Mitogen-activated protein kinase (LOC542144), Zea mays

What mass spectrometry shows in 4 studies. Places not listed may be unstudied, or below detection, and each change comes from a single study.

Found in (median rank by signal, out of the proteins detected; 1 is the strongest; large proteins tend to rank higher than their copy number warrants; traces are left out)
- root: no. 650 of 1600 (2 studies, 500 to 800)
- root (Zea mays with Herbaspirillum seropedicae): no. 690 of 1000 (1 study)
- leaf: no. 810 of 1200 (1 study)